Saccharomyces cerevisiae Peroxisomal membrane protein PEX13 (PEX13)

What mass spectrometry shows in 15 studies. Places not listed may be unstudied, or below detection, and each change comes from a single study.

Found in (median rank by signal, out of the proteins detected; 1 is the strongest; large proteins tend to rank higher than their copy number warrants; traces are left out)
* cultured cells; no. 2200 of 3700 (12 studies, middle half 1800 to 2600)

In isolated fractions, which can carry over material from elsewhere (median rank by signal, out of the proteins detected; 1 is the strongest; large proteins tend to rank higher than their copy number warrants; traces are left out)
* cultured cells, ER membranes, Rtn1 immunoisolation; no. 220 of 2300 (1 study)
* cultured cells, ER membranes, Elo3 immunoisolation; no. 290 of 2100 (1 study)

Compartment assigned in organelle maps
* peroxisome; yeast cells

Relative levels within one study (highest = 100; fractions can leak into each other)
* fractions of cultured cells: ER membranes, Rtn1 immunoisolation 100, carbonate-washed membranes 97, crude membranes 43, whole 16

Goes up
* oleate vs glucose as carbon source, in whole cells of Saccharomyces cerevisiae strain BY4741: quantified only in oleate (n=4)

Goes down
* tunicamycin (4 h) vs untreated, in wild-type Saccharomyces cerevisiae cells grown in SCD medium: 1.5x (n=4)
* nitrogen limitation (C/N 50) vs carbon limitation, in Saccharomyces cerevisiae chemostat cultures at dilution rate 0.2 per hour: 1.6x (n=2)
* nitrogen limitation (C/N 115) vs carbon limitation, in Saccharomyces cerevisiae chemostat cultures at dilution rate 0.2 per hour: 1.7x (n=2)
* 42 °C for 30 min vs 25 °C, control strain, in Saccharomyces cerevisiae anchor-away strain cells: 2x (n=3)
* spe1 deletion vs wild type, both under 6 h nitrogen starvation, in Saccharomyces cerevisiae BY4741 yeast cells: 1.9x (n=4)

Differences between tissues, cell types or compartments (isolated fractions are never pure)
* Elo3-isolated ER membranes vs whole cell lysate, in Saccharomyces cerevisiae cells expressing Elo3 bait grown in SCD complete medium: 13x higher (n=3)
* Rtn1-isolated ER membranes vs whole cell lysate, in Saccharomyces cerevisiae cells expressing Rtn1 bait grown in SCD complete medium: 15x higher (n=3)